A0A3Q2TUG2 Ecm29 proteasome adaptor and scaffold, Gallus gallus

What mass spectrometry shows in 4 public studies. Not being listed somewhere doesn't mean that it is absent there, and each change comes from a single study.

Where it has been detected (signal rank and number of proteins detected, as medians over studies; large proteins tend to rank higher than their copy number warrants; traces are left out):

* breast muscle	#540 of 1300 (1 study)
* bursa of Fabricius (Gallus gallus with Reticuloendotheliosis virus)	#1200 of 5600 (1 study)
* midbrain	#1600 of 5800 (1 study)
* chondrogenic micromass culture	#2300 of 5900 (1 study)